Protein content of extracellular vesicles released by human MDA-MB-231 breast cancer cells (rows 1–287 of 1150)

Extracellular vesicles (EVs) are membrane-bound particles shed by cells that carry proteins from the plasma membrane, cytoplasm and endosomal system. These EVs came from MDA-MB-231, an aggressive, triple-negative human breast adenocarcinoma cell line. Their proteins were identified and quantified by label-free mass spectrometry.

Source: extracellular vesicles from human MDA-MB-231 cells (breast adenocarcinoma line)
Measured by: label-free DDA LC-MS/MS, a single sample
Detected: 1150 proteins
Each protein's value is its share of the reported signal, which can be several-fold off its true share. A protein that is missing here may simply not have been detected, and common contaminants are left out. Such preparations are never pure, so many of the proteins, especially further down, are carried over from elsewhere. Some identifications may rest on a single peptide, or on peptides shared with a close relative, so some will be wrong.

1. ACTG1 (Actin, cytoplasmic 2); 72000 ppm
2. ANXA2 (Annexin A2); 67000 ppm
3. NT5E (5'-nucleotidase); 43000 ppm
4. MSN (Moesin); 34000 ppm
5. MFGE8 (Lactadherin); 25000 ppm
6. HSPA8 (Heat shock cognate 71 kDa protein); 24000 ppm
7. ENO1 (Alpha-enolase); 23000 ppm
8. ATP1A1 (Sodium/potassium-transporting ATPase subunit alpha-1); 21000 ppm
9. ITGB1 (Integrin beta-1); 20000 ppm
10. ACTA1/ACTC1/ACTG2/… (Actin, alpha skeletal muscle); 17000 ppm
11. EDIL3 (EGF-like repeat and discoidin I-like domain-containing protein 3); 16000 ppm
12. SDCBP (Syntenin-1); 13000 ppm
13. EEF1A1/EEF1A1P5 (Elongation factor 1-alpha 1); 13000 ppm
14. ANXA1 (Annexin A1); 12000 ppm
15. ALDOA (Fructose-bisphosphate aldolase A); 11000 ppm
16. GAPDH (Glyceraldehyde-3-phosphate dehydrogenase); 11000 ppm
17. CALR (Calreticulin); 11000 ppm
18. ANXA5 (Annexin A5); 10000 ppm
19. PKM (Pyruvate kinase PKM); 10000 ppm
20. ANXA6 (Annexin A6); 9600 ppm
21. YWHAZ (14-3-3 protein zeta/delta); 9600 ppm
22. TPI1 (Triosephosphate isomerase); 9500 ppm
23. PPIA (Peptidyl-prolyl cis-trans isomerase A); 9000 ppm
24. HLA-A (HLA class I histocompatibility antigen, A alpha chain); 8500 ppm
25. HSP90AA1 (Heat shock protein HSP 90-alpha); 8200 ppm
26. ACTN4 (Alpha-actinin-4); 8100 ppm
27. YWHAE (14-3-3 protein epsilon); 8000 ppm
28. CFL1 (Cofilin-1); 7500 ppm
29. GNAI2 (Guanine nucleotide-binding protein G(i) subunit alpha-2); 7500 ppm
30. ITGA2 (Integrin alpha-2); 7300 ppm
31. F3 (Tissue factor); 7200 ppm
32. GNB1 (Guanine nucleotide-binding protein G(I)/G(S)/G(T) subunit beta-1); 6800 ppm
33. ITGA3 (Integrin alpha-3); 6800 ppm
34. GNB2 (Guanine nucleotide-binding protein G(I)/G(S)/G(T) subunit beta-2); 6400 ppm
35. PGAM1 (Phosphoglycerate mutase 1); 6000 ppm
36. CD59 (CD59 glycoprotein); 5700 ppm
37. IQGAP1 (Ras GTPase-activating-like protein IQGAP1); 5500 ppm
38. EGFR (Epidermal growth factor receptor); 5400 ppm
39. CD44 (CD44 antigen); 5300 ppm
40. SLC3A2 (Amino acid transporter heavy chain SLC3A2); 5300 ppm
41. TUBB4B (Tubulin beta-4B chain); 5300 ppm
42. PDCD6IP (Programmed cell death 6-interacting protein); 5200 ppm
43. PDIA3 (Protein disulfide-isomerase A3); 5000 ppm
44. HLA-B (HLA class I histocompatibility antigen, B alpha chain); 4600 ppm
45. GDI2 (Rab GDP dissociation inhibitor beta); 4600 ppm
46. SLC1A5 (Neutral amino acid transporter B(0)); 4600 ppm
47. HSPA5 (Endoplasmic reticulum chaperone BiP); 4600 ppm
48. EHD1/EHD3 (EH domain-containing protein 1); 4500 ppm
49. LDHA (L-lactate dehydrogenase A chain); 4400 ppm
50. AHNAK (Neuroblast differentiation-associated protein AHNAK); 4400 ppm
51. PGK1 (Phosphoglycerate kinase 1); 4200 ppm
52. RAB11B (Ras-related protein Rab-11B); 4200 ppm
53. VCL (Vinculin); 4000 ppm
54. EZR (Ezrin); 4000 ppm
55. GPI (Glucose-6-phosphate isomerase); 3900 ppm
56. TUBA1B/TUBA1C/TUBA1A/… (Tubulin alpha-1B chain); 3800 ppm
57. CLIC1 (Chloride intracellular channel protein 1); 3700 ppm
58. FLNA (Filamin-A); 3600 ppm
59. EPHA2 (Ephrin type-A receptor 2); 3500 ppm
60. YWHAG (14-3-3 protein gamma); 3400 ppm
61. ARHGDIA (Rho GDP-dissociation inhibitor 1); 3400 ppm
62. BSG (Basigin); 3300 ppm
63. HSPA1B/HSPA1A (Heat shock 70 kDa protein 1B); 3000 ppm
64. ATP1B3 (Sodium/potassium-transporting ATPase subunit beta-3); 3000 ppm
65. LGALS3BP (Galectin-3-binding protein); 3000 ppm
66. CD81 (CD81 antigen); 3000 ppm
67. PEBP1 (Phosphatidylethanolamine-binding protein 1); 3000 ppm
68. RAP1B/RAP1BL (Ras-related protein Rap-1b); 3000 ppm
69. RFTN1 (Raftlin); 2900 ppm
70. UBA52/RPS27A/UBB/… (Ubiquitin-ribosomal protein eL40 fusion protein); 2700 ppm
71. LDHB (L-lactate dehydrogenase B chain); 2700 ppm
72. EEF2 (Elongation factor 2); 2600 ppm
73. PPIB (Peptidyl-prolyl cis-trans isomerase B); 2600 ppm
74. CPNE8 (Copine-8); 2500 ppm
75. HIC2 (Hypermethylated in cancer 2 protein); 2500 ppm
76. GSTO1 (Glutathione S-transferase omega-1); 2400 ppm
77. NME2/NME1/NME2P1 (Nucleoside diphosphate kinase B); 2400 ppm
78. CLTC (Clathrin heavy chain 1); 2400 ppm
79. MYOF (Myoferlin); 2300 ppm
80. SLC2A1 (Solute carrier family 2, facilitated glucose transporter member 1); 2300 ppm
81. CD55 (Complement decay-accelerating factor); 2300 ppm
82. P4HB (Protein disulfide-isomerase); 2100 ppm
83. SPTAN1 (Spectrin alpha chain, non-erythrocytic 1); 2100 ppm
84. HSP90AB1 (Heat shock protein HSP 90-beta); 2100 ppm
85. LSR (Lipolysis-stimulated lipoprotein receptor); 2100 ppm
86. PNP (Purine nucleoside phosphorylase); 2000 ppm
87. MCAM (Cell surface glycoprotein MUC18); 2000 ppm
88. ATP1B1 (Sodium/potassium-transporting ATPase subunit beta-1); 2000 ppm
89. CD9 (CD9 antigen); 2000 ppm
90. GNAS (Guanine nucleotide-binding protein G(s) subunit alpha isoforms short); 2000 ppm
91. YWHAQ (14-3-3 protein theta); 2000 ppm
92. RAB7A (Ras-related protein Rab-7a); 1900 ppm
93. PCM1 (Pericentriolar material 1 protein); 1900 ppm
94. MDH1 (Malate dehydrogenase, cytoplasmic); 1900 ppm
95. RHOA/RHOC (Transforming protein RhoA); 1900 ppm
96. CLIC4 (Chloride intracellular channel protein 4); 1800 ppm
97. TFRC (Transferrin receptor protein 1); 1800 ppm
98. YWHAB (14-3-3 protein beta/alpha); 1800 ppm
99. ACTN1/ACTN4 (Alpha-actinin-1); 1800 ppm
100. ADAM10 (Disintegrin and metalloproteinase domain-containing protein 10); 1800 ppm
101. ANXA4 (Annexin A4); 1700 ppm
102. MYH9 (Myosin-9); 1700 ppm
103. ADGRE5 (Adhesion G protein-coupled receptor E5); 1700 ppm
104. ACTBL2 (Beta-actin-like protein 2); 1700 ppm
105. TXNRD1 (Thioredoxin reductase 1, cytoplasmic); 1700 ppm
106. RDX (Radixin); 1600 ppm
107. HSPA6/HSPA7 (Heat shock 70 kDa protein 6); 1600 ppm
108. ARHGDIB (Rho GDP-dissociation inhibitor 2); 1600 ppm
109. PDIA4 (Protein disulfide-isomerase A4); 1600 ppm
110. GOT1 (Aspartate aminotransferase, cytoplasmic); 1600 ppm
111. RAB5C (Ras-related protein Rab-5C); 1600 ppm
112. RAC1 (Ras-related C3 botulinum toxin substrate 1); 1600 ppm
113. CAP1 (Adenylyl cyclase-associated protein 1); 1500 ppm
114. ANXA11 (Annexin A11); 1500 ppm
115. CNP (2',3'-cyclic-nucleotide 3'-phosphodiesterase); 1500 ppm
116. TUBB/TUBB2B/TUBB2A (Tubulin beta chain); 1500 ppm
117. FLNB (Filamin-B); 1500 ppm
118. DNAJA1 (DnaJ homolog subfamily A member 1); 1500 ppm
119. HSPA4 (Heat shock 70 kDa protein 4); 1400 ppm
120. TUBB8 (Tubulin beta-8 chain); 1400 ppm
121. PFN1 (Profilin-1); 1400 ppm
122. EHD4 (EH domain-containing protein 4); 1400 ppm
123. NRP1 (Neuropilin-1); 1400 ppm
124. EEF1G (Elongation factor 1-gamma); 1300 ppm
125. RALA (Ras-related protein Ral-A); 1300 ppm
126. VCP (Transitional endoplasmic reticulum ATPase); 1300 ppm
127. ALCAM (CD166 antigen); 1300 ppm
128. HSP90B1 (Endoplasmin); 1300 ppm
129. VAT1 (Synaptic vesicle membrane protein VAT-1 homolog); 1300 ppm
130. PLS3 (Plastin-3); 1300 ppm
131. CDCP1 (CUB domain-containing protein 1); 1200 ppm
132. CPNE3 (Copine-3); 1200 ppm
133. GNB4 (Guanine nucleotide-binding protein subunit beta-4); 1200 ppm
134. STOM (Stomatin); 1200 ppm
135. RAP2B (Ras-related protein Rap-2b); 1200 ppm
136. GNAI3 (Guanine nucleotide-binding protein G(i) subunit alpha-3); 1200 ppm
137. HSPD1 (60 kDa heat shock protein, mitochondrial); 1200 ppm
138. SLC38A2 (Sodium-coupled neutral amino acid symporter 2); 1200 ppm
139. RAB1A (Ras-related protein Rab-1A); 1200 ppm
140. RAB6A/RAB6B (Ras-related protein Rab-6A); 1100 ppm
141. PRDX1 (Peroxiredoxin-1); 1100 ppm
142. ITGA6 (Integrin alpha-6); 1100 ppm
143. DDAH1 (N(G),N(G)-dimethylarginine dimethylaminohydrolase 1); 1100 ppm
144. AHCY (Adenosylhomocysteinase); 1100 ppm
145. TFG (Protein TFG); 1100 ppm
146. NDRG1 (Protein NDRG1); 1100 ppm
147. TKT (Transketolase); 1100 ppm
148. HRAS (GTPase HRas); 1100 ppm
149. FERMT2 (Fermitin family homolog 2); 1100 ppm
150. CCN1 (CCN family member 1); 1000 ppm
151. MARCKS (Myristoylated alanine-rich C-kinase substrate); 1000 ppm
152. ALDOC (Fructose-bisphosphate aldolase C); 1000 ppm
153. GLUD1/GLUD2 (Glutamate dehydrogenase 1, mitochondrial); 990 ppm
154. RALB (Ras-related protein Ral-B); 980 ppm
155. YBX1 (Y-box-binding protein 1); 970 ppm
156. CTNNA1 (Catenin alpha-1); 960 ppm
157. IGSF8 (Immunoglobulin superfamily member 8); 940 ppm
158. CDC42 (Cell division control protein 42 homolog); 940 ppm
159. RRAS2 (Ras-related protein R-Ras2); 940 ppm
160. TSPAN4 (Tetraspanin-4); 930 ppm
161. ARF1/ARF3 (ADP-ribosylation factor 1); 920 ppm
162. PLAUR (Urokinase plasminogen activator surface receptor); 890 ppm
163. VIM (Vimentin); 880 ppm
164. MYO1C (Unconventional myosin-Ic); 850 ppm
165. CAPZA1 (F-actin-capping protein subunit alpha-1); 850 ppm
166. H4C1 (Histone H4); 850 ppm
167. GNA11 (Guanine nucleotide-binding protein subunit alpha-11); 840 ppm
168. MDH2 (Malate dehydrogenase, mitochondrial); 840 ppm
169. AKR1B1 (Aldo-keto reductase family 1 member B1); 840 ppm
170. ACTB (Actin, cytoplasmic 1); 830 ppm
171. PABPC1/PABPC4 (Polyadenylate-binding protein 1); 830 ppm
172. CYRIB (CYFIP-related Rac1 interactor B); 810 ppm
173. ITGAV (Integrin alpha-V); 810 ppm
174. PVR (Poliovirus receptor); 790 ppm
175. YWHAH (14-3-3 protein eta); 790 ppm
176. FSCN1 (Fascin); 780 ppm
177. EHD2 (EH domain-containing protein 2); 780 ppm
178. CTNNB1 (Catenin beta-1); 760 ppm
179. PDCD6 (Programmed cell death protein 6); 760 ppm
180. LCP1 (Plastin-2); 760 ppm
181. DSG2 (Desmoglein-2); 760 ppm
182. STIP1 (Stress-induced-phosphoprotein 1); 740 ppm
183. EEF1A2 (Elongation factor 1-alpha 2); 740 ppm
184. NPM1 (Nucleophosmin); 730 ppm
185. H2AC14/H2AC12/H2AJ/… (Histone H2A type 1-J); 730 ppm
186. ITGB3 (Integrin beta-3); 730 ppm
187. ACAT2 (Acetyl-CoA acetyltransferase, cytosolic); 720 ppm
188. GPRC5A (Retinoic acid-induced protein 3); 720 ppm
189. LGALS1 (Galectin-1); 710 ppm
190. NPTN (Neuroplastin); 710 ppm
191. NCSTN (Nicastrin); 700 ppm
192. RAB10 (Ras-related protein Rab-10); 700 ppm
193. EPB41L2 (Band 4.1-like protein 2); 680 ppm
194. PRDX6 (Peroxiredoxin-6); 650 ppm
195. LAPTM4A (Lysosomal-associated transmembrane protein 4A); 650 ppm
196. SEPTIN7 (Septin-7); 650 ppm
197. GDI1 (Rab GDP dissociation inhibitor alpha); 640 ppm
198. CD63 (CD63 antigen); 640 ppm
199. RAB35 (Ras-related protein Rab-35); 630 ppm
200. CD276 (CD276 antigen); 620 ppm
201. ESAM (Endothelial cell-selective adhesion molecule); 620 ppm
202. ATP5F1B (ATP synthase F(1) complex subunit beta, mitochondrial); 610 ppm
203. SNAP23 (Synaptosomal-associated protein 23); 600 ppm
204. IST1 (IST1 homolog); 600 ppm
205. PRDX2 (Peroxiredoxin-2); 590 ppm
206. SPTBN1 (Spectrin beta chain, non-erythrocytic 1); 590 ppm
207. EEF1D (Elongation factor 1-delta); 580 ppm
208. PRKCSH (Glucosidase 2 subunit beta); 580 ppm
209. PLAU (Urokinase-type plasminogen activator); 570 ppm
210. SEPTIN11 (Septin-11); 570 ppm
211. HSPB1 (Heat shock protein beta-1); 570 ppm
212. TACSTD2 (Tumor-associated calcium signal transducer 2); 570 ppm
213. H2BC13/H2BC14/H2BC15/… (Histone H2B type 1-L); 570 ppm
214. ANXA7 (Annexin A7); 570 ppm
215. EIF4A1/EIF4A2 (Eukaryotic initiation factor 4A-I); 570 ppm
216. SEPTIN2 (Septin-2); 560 ppm
217. LAMP1 (Lysosome-associated membrane glycoprotein 1); 550 ppm
218. HSPH1 (Heat shock protein 105 kDa); 550 ppm
219. TINAGL1 (Tubulointerstitial nephritis antigen-like); 550 ppm
220. H3-5/H3C15/H3-4/… (Histone H3.3C); 520 ppm
221. RP2 (Protein XRP2); 520 ppm
222. PPP1CC/PPP1CB/PPP1CA (Serine/threonine-protein phosphatase PP1-gamma catalytic subunit); 520 ppm
223. C11orf16 (Uncharacterized protein C11orf16); 520 ppm
224. FABP5 (Fatty acid-binding protein 5); 520 ppm
225. MVP (Major vault protein); 520 ppm
226. CCT8 (T-complex protein 1 subunit theta); 510 ppm
227. PAICS (Bifunctional phosphoribosylaminoimidazole carboxylase/phosphoribosylaminoimidazole succinocarboxamide synthetase); 510 ppm
228. ATIC (Bifunctional purine biosynthesis protein ATIC); 510 ppm
229. RAB14 (Ras-related protein Rab-14); 500 ppm
230. ITGB5 (Integrin beta-5); 500 ppm
231. PPA1 (Inorganic pyrophosphatase); 490 ppm
232. ANXA3 (Annexin A3); 490 ppm
233. CORO1C (Coronin-1C); 480 ppm
234. NIBAN2 (Protein Niban 2); 480 ppm
235. HPRT1 (Hypoxanthine-guanine phosphoribosyltransferase); 480 ppm
236. COTL1 (Coactosin-like protein); 480 ppm
237. CD151 (CD151 antigen); 470 ppm
238. BASP1 (Brain acid soluble protein 1); 470 ppm
239. ATP2B1 (Plasma membrane calcium-transporting ATPase 1); 470 ppm
240. FLNC (Filamin-C); 450 ppm
241. MMP14 (Matrix metalloproteinase-14); 450 ppm
242. WDR1 (WD repeat-containing protein 1); 450 ppm
243. SFN (14-3-3 protein sigma); 450 ppm
244. RAP1A/RAP1B/RAP1BL (Ras-related protein Rap-1A); 440 ppm
245. TTN (Titin); 440 ppm
246. SEPTIN9 (Septin-9); 440 ppm
247. ITGA5 (Integrin alpha-5); 440 ppm
248. ERP29 (Endoplasmic reticulum resident protein 29); 430 ppm
249. NAP1L1 (Nucleosome assembly protein 1-like 1); 430 ppm
250. ADAM9 (Disintegrin and metalloproteinase domain-containing protein 9); 430 ppm
251. SLC16A3 (Monocarboxylate transporter 4); 430 ppm
252. GANAB (Neutral alpha-glucosidase AB); 430 ppm
253. JUP (Junction plakoglobin); 420 ppm
254. ACTR3 (Actin-related protein 3); 410 ppm
255. PARK7 (Parkinson disease protein 7); 410 ppm
256. SLC29A1 (Equilibrative nucleoside transporter 1); 410 ppm
257. ARF6 (ADP-ribosylation factor 6); 410 ppm
258. EEF1B2 (Elongation factor 1-beta); 410 ppm
259. CAPZB (F-actin-capping protein subunit beta); 400 ppm
260. TAGLN2 (Transgelin-2); 400 ppm
261. CD58 (Lymphocyte function-associated antigen 3); 400 ppm
262. SOD1 (Superoxide dismutase [Cu-Zn]); 390 ppm
263. CEP55 (Centrosomal protein of 55 kDa); 390 ppm
264. B2M (Beta-2-microglobulin); 390 ppm
265. CCT5 (T-complex protein 1 subunit epsilon); 380 ppm
266. GSTP1 (Glutathione S-transferase P); 380 ppm
267. NHERF1 (Na(+)/H(+) exchange regulatory cofactor NHE-RF1); 380 ppm
268. SQSTM1 (Sequestosome-1); 370 ppm
269. KPNB1 (Importin subunit beta-1); 370 ppm
270. CNN3 (Calponin-3); 370 ppm
271. HSPA9 (Stress-70 protein, mitochondrial); 370 ppm
272. DAG1 (Dystroglycan 1); 360 ppm
273. STX4 (Syntaxin-4); 360 ppm
274. ARPC1B (Actin-related protein 2/3 complex subunit 1B); 360 ppm
275. GNA13 (Guanine nucleotide-binding protein subunit alpha-13); 350 ppm
276. DNAJA2 (DnaJ homolog subfamily A member 2); 350 ppm
277. C1QBP (Complement component 1 Q subcomponent-binding protein, mitochondrial); 350 ppm
278. SARS1 (Serine--tRNA ligase, cytoplasmic); 350 ppm
279. PDIA6 (Protein disulfide-isomerase A6); 340 ppm
280. RAB2A (Ras-related protein Rab-2A); 340 ppm
281. IMPDH2 (Inosine-5'-monophosphate dehydrogenase 2); 340 ppm
282. CBR1/CBR3 (Carbonyl reductase [NADPH] 1); 340 ppm
283. BROX (BRO1 domain-containing protein BROX); 340 ppm
284. SLC43A3 (Equilibrative nucleobase transporter 1); 340 ppm
285. RAN (GTP-binding nuclear protein Ran); 330 ppm
286. CPNE2 (Copine-2); 330 ppm
287. S100A11 (Protein S100-A11); 330 ppm

Typical exosome and vesicle proteins are prominent, including syntenin-1, ALIX (PDCD6IP), lactadherin, EDIL3, annexins, CD59 and several integrins. Surface proteins associated with invasive breast cancer cells also rank high, such as 5'-nucleotidase (CD73), tissue factor, EGFR and CD44. Glycolytic enzymes and 14-3-3 proteins reflect cytoplasm packaged into the vesicles.